**Pdilt, Protein disulfide-isomerase-like protein of the testis, Rattus norvegicus**

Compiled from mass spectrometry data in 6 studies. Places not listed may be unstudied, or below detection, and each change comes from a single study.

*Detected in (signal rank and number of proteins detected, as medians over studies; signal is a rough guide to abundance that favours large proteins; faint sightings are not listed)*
- spermatids	rank 70 of 4200 (1 study)
- spermatocytes	rank 120 of 4300 (1 study)
- Sertoli cells	rank 260 of 4400 (1 study)
- testis	rank 230 of 3000 (4 studies, 130 to 580)

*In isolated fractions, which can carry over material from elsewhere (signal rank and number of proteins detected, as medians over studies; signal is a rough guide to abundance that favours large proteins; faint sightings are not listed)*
- spermatids, manchette	rank 85 of 1700 (1 study)

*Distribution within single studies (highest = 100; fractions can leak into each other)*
- testis 100, spleen 2
- testis 100

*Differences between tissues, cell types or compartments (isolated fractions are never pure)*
- testis vs kidney, in Rattus norvegicus: quantified only in testis (n=4)